Neurospora crassa NCU09319, Sister chromatid separation protein

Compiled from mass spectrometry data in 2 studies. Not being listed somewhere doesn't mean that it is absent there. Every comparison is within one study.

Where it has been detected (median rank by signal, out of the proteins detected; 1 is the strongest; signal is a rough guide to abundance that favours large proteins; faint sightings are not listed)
  conidia: rank 1600 of 3600 (1 study)
  mycelium: rank 2400 of 3600 (1 study)
  cultured cells: rank 2500 of 3600 (1 study)